**C4B63_57g98, Succinate--CoA ligase in Trypanosoma cruzi**

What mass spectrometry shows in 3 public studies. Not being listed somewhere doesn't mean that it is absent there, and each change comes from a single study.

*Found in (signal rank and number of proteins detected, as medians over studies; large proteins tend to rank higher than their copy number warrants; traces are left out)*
cultured cells | rank 40 of 3200 (1 study)
cultured cells (Trypanosoma cruzi with Rattus norvegicus) | rank 120 of 3100 (1 study)
trypomastigotes | rank 100 of 2300 (1 study)

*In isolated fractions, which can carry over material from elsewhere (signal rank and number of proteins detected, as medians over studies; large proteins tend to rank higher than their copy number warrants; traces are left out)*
cultured cells, soluble fraction | rank 18 of 2000 (1 study)

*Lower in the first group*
metacyclic trypomastigotes vs epimastigotes, in Trypanosoma cruzi Sylvio X10 metacyclic trypomastigotes purified from culture vs Trypanosoma cruzi Sylvio X10 epimastigotes from axenic culture: 1.5× (n=4)
amastigotes vs epimastigotes, in Trypanosoma cruzi Sylvio X10 amastigotes purified from infected H9-C2 cardiomyocyte cultures vs Trypanosoma cruzi Sylvio X10 epimastigotes from axenic culture: 1.6× (n=4)
cell-derived trypomastigotes vs epimastigotes, in Trypanosoma cruzi Sylvio X10 cell culture-derived trypomastigotes from infected H9-C2 cardiomyocyte cultures vs Trypanosoma cruzi Sylvio X10 epimastigotes from axenic culture: 1.4× (n=4)